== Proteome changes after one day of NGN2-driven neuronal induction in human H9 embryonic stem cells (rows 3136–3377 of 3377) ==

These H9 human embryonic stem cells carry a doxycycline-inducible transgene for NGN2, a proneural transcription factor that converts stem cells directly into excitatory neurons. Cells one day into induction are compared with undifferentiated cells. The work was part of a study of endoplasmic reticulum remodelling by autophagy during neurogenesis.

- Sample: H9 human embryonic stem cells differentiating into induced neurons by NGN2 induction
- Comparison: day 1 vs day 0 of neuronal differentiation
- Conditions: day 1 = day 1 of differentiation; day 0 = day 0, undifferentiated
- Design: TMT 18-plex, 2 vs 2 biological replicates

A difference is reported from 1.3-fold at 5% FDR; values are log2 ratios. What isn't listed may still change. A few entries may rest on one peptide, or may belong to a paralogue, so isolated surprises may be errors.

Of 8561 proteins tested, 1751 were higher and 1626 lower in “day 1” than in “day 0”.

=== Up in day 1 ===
gene	protein id	protein name	log2 ratio
TNRC6C	Q9HCJ0	Trinucleotide repeat-containing gene 6C protein	+0.4
GAPVD1	Q14C86	GTPase-activating protein and VPS9 domain-containing protein 1	+0.4
CCDC120	Q96HB5	Coiled-coil domain-containing protein 120	+0.4
TOPBP1	Q92547	DNA topoisomerase 2-binding protein 1	+0.4
CYP20A1	Q6UW02	Cytochrome P450 20A1	+0.4
LACTB	P83111	Serine beta-lactamase-like protein LACTB, mitochondrial	+0.4
CAPN7	Q9Y6W3	Calpain-7	+0.4
PDE4DIP	Q5VU43	Myomegalin	+0.4
COQ7	Q99807	NADPH-dependent 3-demethoxyubiquinone 3-hydroxylase, mitochondrial	+0.4
LYSMD2	Q8IV50	LysM and putative peptidoglycan-binding domain-containing protein 2	+0.4
LRCH1	Q9Y2L9	Leucine-rich repeat and calponin homology domain-containing protein 1	+0.4
MBTPS1	Q14703	Membrane-bound transcription factor site-1 protease	+0.4
ABLIM1	O14639	Actin-binding LIM protein 1	+0.4
RNF114	Q9Y508	E3 ubiquitin-protein ligase RNF114	+0.4
FAM120C	Q9NX05	Constitutive coactivator of PPAR-gamma-like protein 2	+0.4
PPP2CB	P62714	Serine/threonine-protein phosphatase 2A catalytic subunit beta isoform	+0.4
SHROOM3	Q8TF72	Protein Shroom3	+0.4
IFT20	Q8IY31	Intraflagellar transport protein 20 homolog	+0.4
QPRT	Q15274	Nicotinate-nucleotide pyrophosphorylase [carboxylating]	+0.4
ACTR10	Q9NZ32	Actin-related protein 10	+0.4
PTPN3	P26045	Tyrosine-protein phosphatase non-receptor type 3	+0.4
CCM2	Q9BSQ5	Cerebral cavernous malformations 2 protein	+0.4
ATG7	O95352	Ubiquitin-like modifier-activating enzyme ATG7	+0.4
TIMM50	Q3ZCQ8	Mitochondrial import inner membrane translocase subunit TIM50	+0.4
EXOC8	Q8IYI6	Exocyst complex component 8	+0.4
STOML1	Q9UBI4	Stomatin-like protein 1	+0.4
LSM4	Q9Y4Z0	U6 snRNA-associated Sm-like protein LSm4	+0.4
XPNPEP3	Q9NQH7	Xaa-Pro aminopeptidase 3	+0.4
GSTZ1	G3V4T6	Isoform of O43708, Maleylacetoacetate isomerase	+0.4
PRKG1	Q13976	cGMP-dependent protein kinase 1	+0.4
C9orf72	Q96LT7	Guanine nucleotide exchange factor C9orf72	+0.4
STN1	Q9H668	CST complex subunit STN1	+0.4
PLOD3	O60568	Multifunctional procollagen lysine hydroxylase and glycosyltransferase LH3	+0.4
PAGR1	Q9BTK6	PAXIP1-associated glutamate-rich protein 1	+0.4
ATP1B2	P14415	Sodium/potassium-transporting ATPase subunit beta-2	+0.4
AGL	P35573	Glycogen debranching enzyme	+0.4
AHDC1	Q5TGY3	Transcription factor Gibbin	+0.4
CACNA2D2	Q9NY47	Voltage-dependent calcium channel subunit alpha-2/delta-2	+0.4
RBL2	Q08999	Retinoblastoma-like protein 2	+0.4
KLHL21	Q9UJP4	Kelch-like protein 21	+0.4
YIPF3	Q9GZM5	Protein YIPF3	+0.4
SCYL2	Q6P3W7	SCY1-like protein 2	+0.4
TEAD3	Q99594	Transcriptional enhancer factor TEF-5	+0.4
ARRB2	P32121	Beta-arrestin-2	+0.4
REL	Q04864	Proto-oncogene c-Rel	+0.4
NEDD1	Q8NHV4	Protein NEDD1	+0.4
GNB2	P62879	Guanine nucleotide-binding protein G(I)/G(S)/G(T) subunit beta-2	+0.4
JMY	Q8N9B5	Junction-mediating and -regulatory protein	+0.4
BCL2L11	O43521	Bcl-2-like protein 11	+0.4
TMEM9B	Q9NQ34	Transmembrane protein 9B	+0.4
DCXR	Q7Z4W1	L-xylulose reductase	+0.4
NKIRAS1	Q9NYS0	NF-kappa-B inhibitor-interacting Ras-like protein 1	+0.4
NAXD	Q8IW45	ATP-dependent (S)-NAD(P)H-hydrate dehydratase	+0.4
ZNF737	O75373	Zinc finger protein 737	+0.4
PPP3CC	P48454	Serine/threonine-protein phosphatase 2B catalytic subunit gamma isoform	+0.4
DHFR	P00374	Dihydrofolate reductase	+0.4
JAK2	O60674	Tyrosine-protein kinase JAK2	+0.4
GSN	P06396	Gelsolin	+0.4
NF1	P21359	Neurofibromin	+0.4
TADA2A	O75478	Transcriptional adapter 2-alpha	+0.4
COL5A1	P20908	Collagen alpha-1(V) chain	+0.4
SNX19	Q92543	Sorting nexin-19	+0.4
BORA	Q6PGQ7	Protein aurora borealis	+0.4
MOV10	Q9HCE1	Helicase MOV-10	+0.4
PRPS2	P11908	Ribose-phosphate pyrophosphokinase 2	+0.4
PRR11	Q96HE9	Proline-rich protein 11	+0.4
FHIP1B	Q8N612	FHF complex subunit HOOK-interacting protein 1B	+0.4
AASDHPPT	Q9NRN7	L-aminoadipate-semialdehyde dehydrogenase-phosphopantetheinyl transferase	+0.4
ZNF362	Q5T0B9	Zinc finger protein 362	+0.4
MAP2K5	Q13163	Dual specificity mitogen-activated protein kinase kinase 5	+0.4
GAP43	P17677	Neuromodulin	+0.4
PDPK1	O15530	3-phosphoinositide-dependent protein kinase 1	+0.4
KANSL3	Q9P2N6	KAT8 regulatory NSL complex subunit 3	+0.4
MID2	Q9UJV3	Probable E3 ubiquitin-protein ligase MID2	+0.4
HS1BP3	Q53T59	HCLS1-binding protein 3	+0.4
MIB1	Q86YT6	E3 ubiquitin-protein ligase MIB1	+0.4
ACBD5	Q5T8D3	Acyl-CoA-binding domain-containing protein 5	+0.4
CLCN5	P51795	H(+)/Cl(-) exchange transporter 5	+0.4
BTBD9	Q96Q07	BTB/POZ domain-containing protein 9	+0.4
ARPC1A	Q92747	Actin-related protein 2/3 complex subunit 1A	+0.4
ZNF808	Q8N4W9	Zinc finger protein 808	+0.4
CLCN3	P51790	H(+)/Cl(-) exchange transporter 3	+0.4
MLYCD	O95822	Malonyl-CoA decarboxylase, mitochondrial	+0.4
POGLUT2	Q6UW63	Protein O-glucosyltransferase 2	+0.4
KLHL9	Q9P2J3	Kelch-like protein 9	+0.4
NEK9	Q8TD19	Serine/threonine-protein kinase Nek9	+0.4
ZDHHC18	Q9NUE0	Palmitoyltransferase ZDHHC18	+0.4
SIX2	Q9NPC8	Homeobox protein SIX2	+0.4
GSK3B	P49841	Glycogen synthase kinase-3 beta	+0.4
PHYHIPL	Q96FC7	Phytanoyl-CoA hydroxylase-interacting protein-like	+0.4
CDK1	P06493	Cyclin-dependent kinase 1	+0.4
STOM	P27105	Stomatin	+0.4
MAST4	O15021	Microtubule-associated serine/threonine-protein kinase 4	+0.4
SV2A	Q7L0J3	Synaptic vesicle glycoprotein 2A	+0.4
ABR	Q12979	Active breakpoint cluster region-related protein	+0.4
CBR4	Q8N4T8	3-oxoacyl-[acyl-carrier-protein] reductase	+0.4
GBF1	Q92538	Golgi-specific brefeldin A-resistance guanine nucleotide exchange factor 1	+0.4
COPG1	Q9Y678	Coatomer subunit gamma-1	+0.4
CMTR1	Q8N1G2	Cap-specific mRNA (nucleoside-2'-O-)-methyltransferase 1	+0.4
VPS54	Q9P1Q0	Vacuolar protein sorting-associated protein 54	+0.4
LCMT2	O60294	tRNA wybutosine-synthesizing protein 4	+0.4
RNF149	Q8NC42	E3 ubiquitin-protein ligase RNF149	+0.4
PPME1	Q9Y570	Protein phosphatase methylesterase 1	+0.4
SORT1	Q99523	Sortilin	+0.4
FBXO41	Q8TF61	F-box only protein 41	+0.4
DERA	Q9Y315	Deoxyribose-phosphate aldolase	+0.4
SPATC1L	Q9H0A9	Speriolin-like protein	+0.4
GLT8D1	Q68CQ7	Glycosyltransferase 8 domain-containing protein 1	+0.4
WFS1	O76024	Wolframin	+0.4
GNPTAB	Q3T906	N-acetylglucosamine-1-phosphotransferase subunits alpha/beta	+0.4
SEC13	P55735	Protein SEC13 homolog	+0.4
ZNF207	O43670	BUB3-interacting and GLEBS motif-containing protein ZNF207	+0.4
ARID3A	Q99856	AT-rich interactive domain-containing protein 3A	+0.4
TRIM3	O75382	Tripartite motif-containing protein 3	+0.4
LMTK3	Q96Q04	Serine/threonine-protein kinase LMTK3	+0.4
TSPAN14	Q8NG11	Tetraspanin-14	+0.4
IFNAR1	P17181	Interferon alpha/beta receptor 1	+0.4
IL17RC	Q8NAC3	Interleukin-17 receptor C	+0.4
WDR26	Q9H7D7	WD repeat-containing protein 26	+0.4
PTPN1	P18031	Tyrosine-protein phosphatase non-receptor type 1	+0.4
TMF1	P82094	TATA element modulatory factor	+0.4
NIPSNAP3A	Q9UFN0	Protein NipSnap homolog 3A	+0.4
FHIP2A	Q5W0V3	FHF complex subunit HOOK interacting protein 2A	+0.4
SWAP70	Q9UH65	Switch-associated protein 70	+0.4
SNX4	O95219	Sorting nexin-4	+0.4
RNF2	Q99496	E3 ubiquitin-protein ligase RING2	+0.4
HSD17B8	Q92506	(3R)-3-hydroxyacyl-CoA dehydrogenase	+0.4
ZFTA	C9JLR9	Zinc finger translocation-associated protein	+0.4
SSX2IP	Q9Y2D8	Afadin- and alpha-actinin-binding protein	+0.4
STAT1	P42224	Signal transducer and activator of transcription 1-alpha/beta	+0.4
HIRIP3	Q9BW71	HIRA-interacting protein 3	+0.4
NKIRAS2	Q9NYR9	NF-kappa-B inhibitor-interacting Ras-like protein 2	+0.4
YTHDF2	Q9Y5A9	YTH domain-containing family protein 2	+0.4
RUSF1	Q96GQ5	RUS family member 1	+0.4
CLMN	Q96JQ2	Calmin	+0.4
PPP3R1	P63098	Calcineurin subunit B type 1	+0.4
MAP4	P27816	Microtubule-associated protein 4	+0.4
SASS6	Q6UVJ0	Spindle assembly abnormal protein 6 homolog	+0.4
UQCR10	Q9UDW1	Cytochrome b-c1 complex subunit 9	+0.4
GAB1	Q13480	GRB2-associated-binding protein 1	+0.4
MAEA	Q7L5Y9	E3 ubiquitin-protein transferase MAEA	+0.4
LPCAT3	Q6P1A2	Lysophospholipid acyltransferase 5	+0.4
TLK2	Q86UE8	Serine/threonine-protein kinase tousled-like 2	+0.4
RAC1	P63000	Ras-related C3 botulinum toxin substrate 1	+0.4
SCARB2	Q14108	Lysosome membrane protein 2	+0.4
PACC1	Q9H813	Proton-activated chloride channel	+0.4
STX18	Q9P2W9	Syntaxin-18	+0.4
ACSS2	Q9NR19	Acetyl-coenzyme A synthetase, cytoplasmic	+0.4
IPO13	O94829	Importin-13	+0.4
SAMM50	Q9Y512	Sorting and assembly machinery component 50 homolog	+0.4
TRIM37	O94972	E3 ubiquitin-protein ligase TRIM37	+0.4
MT-ND2	P03891	NADH-ubiquinone oxidoreductase chain 2	+0.4
LDLRAP1	Q5SW96	Low density lipoprotein receptor adapter protein 1	+0.4
SNX15	Q9NRS6	Sorting nexin-15	+0.4
SAE1	Q9UBE0	SUMO-activating enzyme subunit 1	+0.4
KLHL42	Q9P2K6	Kelch-like protein 42	+0.4
MAPKBP1	O60336	Mitogen-activated protein kinase-binding protein 1	+0.4
CCNYL1	Q8N7R7	Cyclin-Y-like protein 1	+0.4
KIF4A	O95239	Chromosome-associated kinesin KIF4A	+0.4
STT3B	Q8TCJ2	Dolichyl-diphosphooligosaccharide--protein glycosyltransferase subunit STT3B	+0.4
ABHD17A	Q96GS6	Alpha/beta hydrolase domain-containing protein 17A	+0.4
ATG9A	Q7Z3C6	Autophagy-related protein 9A	+0.4
ACTR3	P61158	Actin-related protein 3	+0.4
FXR2	P51116	RNA-binding protein FXR2	+0.4
AP1S1	P61966	AP-1 complex subunit sigma-1A	+0.4
CYP27A1	Q02318	Sterol 26-hydroxylase, mitochondrial	+0.4
DNMBP	Q6XZF7	Dynamin-binding protein	+0.4
NPTN	Q9Y639	Neuroplastin	+0.4
CCNE1	P24864	G1/S-specific cyclin-E1	+0.4
MEGF8	Q7Z7M0	Multiple epidermal growth factor-like domains protein 8	+0.4
IGLON5	A6NGN9	IgLON family member 5	+0.4
STMN1	P16949	Stathmin	+0.4
RYR1	P21817	Ryanodine receptor 1	+0.4
SEPSECS	Q9HD40	O-phosphoseryl-tRNA(Sec) selenium transferase	+0.4
PHF21A	Q96BD5	PHD finger protein 21A	+0.4
DNM1	Q05193	Dynamin-1	+0.4
POLR2M	P0CAP2	DNA-directed RNA polymerase II subunit GRINL1A	+0.4
VAPA	Q9P0L0	Vesicle-associated membrane protein-associated protein A	+0.4
MSMO1	Q15800	Methylsterol monooxygenase 1	+0.4
AP2A2	O94973	AP-2 complex subunit alpha-2	+0.4
GNPAT	O15228	Dihydroxyacetone phosphate acyltransferase	+0.4
CUL9	Q8IWT3	Cullin-9	+0.4
CKAP2L	Q8IYA6	Cytoskeleton-associated protein 2-like	+0.4

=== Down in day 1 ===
gene	accession	protein name	log2 ratio
NR2C1	P13056	Nuclear receptor subfamily 2 group C member 1	-0.4
EXOSC6	Q5RKV6	Exosome complex component MTR3	-0.4
ANAPC1	Q9H1A4	Anaphase-promoting complex subunit 1	-0.4
REXO2	Q9Y3B8	Oligoribonuclease, mitochondrial	-0.4
SF3B3	Q15393	Splicing factor 3B subunit 3	-0.4
CTPS2	Q9NRF8	CTP synthase 2	-0.4
GHDC	Q8N2G8	GH3 domain-containing protein	-0.4
IRF2BP2	Q7Z5L9	Interferon regulatory factor 2-binding protein 2	-0.4
FSAF1	Q8NDD1	40S small subunit processome assembly factor 1	-0.4
CNTN2	Q02246	Contactin-2	-0.4
PRRC2C	Q9Y520	Protein PRRC2C	-0.4
TAP2	Q03519	Antigen peptide transporter 2	-0.4
TDP2	O95551	Tyrosyl-DNA phosphodiesterase 2	-0.4
PYCR1	P32322	Pyrroline-5-carboxylate reductase 1, mitochondrial	-0.4
GLCCI1	Q86VQ1	Glucocorticoid-induced transcript 1 protein	-0.4
ARMCX5	Q6P1M9	Armadillo repeat-containing X-linked protein 5	-0.4
COX5A	P20674	Cytochrome c oxidase subunit 5A, mitochondrial	-0.4
NAV2	Q8IVL1	Neuron navigator 2	-0.4
BMS1	Q14692	Ribosome biogenesis protein BMS1 homolog	-0.4
WWC1	Q8IX03	Protein KIBRA	-0.4
SELENOS	Q9BQE4	Selenoprotein S	-0.4
NSD1	Q96L73	Histone-lysine N-methyltransferase, H3 lysine-36 specific	-0.4
ADAR	P55265	Double-stranded RNA-specific adenosine deaminase	-0.4
PRPF8	Q6P2Q9	Pre-mRNA-processing-splicing factor 8	-0.4
TBL1X	O60907	F-box-like/WD repeat-containing protein TBL1X	-0.4
MIX23	Q4VC31	Protein MIX23	-0.4
PSME3	P61289	Proteasome activator complex subunit 3	-0.4
MRPS9	P82933	Small ribosomal subunit protein uS9m	-0.4
CLUAP1	Q96AJ1	Clusterin-associated protein 1	-0.4
SIRT3	Q9NTG7	NAD-dependent protein deacetylase sirtuin-3, mitochondrial	-0.4
SNRNP40	Q96DI7	U5 small nuclear ribonucleoprotein 40 kDa protein	-0.4
BIRC6	Q9NR09	Dual E2 ubiquitin-conjugating enzyme/E3 ubiquitin-protein ligase BIRC6	-0.4
COASY	Q13057	Bifunctional coenzyme A synthase	-0.4
RPL6	Q02878	Large ribosomal subunit protein eL6	-0.4
WDR77	Q9BQA1	Methylosome protein WDR77	-0.4
GLT8D2	Q9H1C3	Glycosyltransferase 8 domain-containing protein 2	-0.4
HLA-C	P10321	HLA class I histocompatibility antigen, C alpha chain	-0.4
RANGAP1	P46060	Ran GTPase-activating protein 1	-0.4
F8A1	P23610	40-kDa huntingtin-associated protein	-0.4
PRDX2	P32119	Peroxiredoxin-2	-0.4
BTD	P43251	Biotinidase	-0.4
XRCC4	Q13426	DNA repair protein XRCC4	-0.4
DDX10	Q13206	Probable ATP-dependent RNA helicase DDX10	-0.4
PPFIBP2	Q8ND30	Liprin-beta-2	-0.4
ZNF24	P17028	Zinc finger protein 24	-0.4
GLYR1	Q49A26	Cytokine-like nuclear factor N-PAC	-0.4
PACSIN2	Q9UNF0	Protein kinase C and casein kinase substrate in neurons protein 2	-0.4
DHDDS	Q86SQ9	Dehydrodolichyl diphosphate synthase complex subunit DHDDS	-0.4
GSR	P00390	Glutathione reductase, mitochondrial	-0.4
MRPS27	Q92552	Small ribosomal subunit protein mS27	-0.4
SYNGAP1	Q96PV0	Ras/Rap GTPase-activating protein SynGAP	-0.4
DLG3	Q92796	Disks large homolog 3	-0.4
EIF3F	O00303	Eukaryotic translation initiation factor 3 subunit F	-0.4
WWOX	Q9NZC7	WW domain-containing oxidoreductase	-0.4
ACACB	O00763	Acetyl-CoA carboxylase 2	-0.4
EXT1	Q16394	Exostosin-1	-0.4
HNRNPC	P07910	Heterogeneous nuclear ribonucleoproteins C1/C2	-0.4
NUP93	Q8N1F7	Nuclear pore complex protein Nup93	-0.4
RASA2	Q15283	Ras GTPase-activating protein 2	-0.4